Title: Mhcl Myosin heavy chain-like, isoform B in Drosophila melanogaster

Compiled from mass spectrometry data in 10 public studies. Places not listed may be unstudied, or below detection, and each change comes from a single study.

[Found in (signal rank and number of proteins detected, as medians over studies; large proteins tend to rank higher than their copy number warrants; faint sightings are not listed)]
- prepupa — #1200 of 6900 (1 study)
- flight muscle — #980 of 2200 (1 study)
- head — #2000 of 5800 (2 studies, 1200 to 2800)
- larva — #1900 of 5000 (1 study)
- testis — #2600 of 5700 (1 study)
- S2R+ cells — #2500 of 4200 (1 study)

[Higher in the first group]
- indirect flight muscles of adult Drosophila melanogaster | salm knockdown vs wild type | 2.7× (n=2)

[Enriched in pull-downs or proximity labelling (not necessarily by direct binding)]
- immunoprecipitates from synaptosome preparations of adult Drosophila melanogaster heads | anti-BRP immunoprecipitation vs IgG control | 15× (n=4)
- anti-GFP pull-downs from Drosophila S2 cells vs anti-GFP pull-downs from Drosophila S2 cells expressing GFP | detour:GFP pull-down vs GFP alone | quantified only in detour:GFP (n=3)
- anti-GFP pull-downs from salivary glands of third instar Drosophila melanogaster larvae | MIM-Emerald pull-down vs yw control pull-down | 3.9× (n=4)

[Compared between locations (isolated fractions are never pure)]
- Drosophila melanogaster | jump muscle vs flight muscle | 3.1× higher (n=2)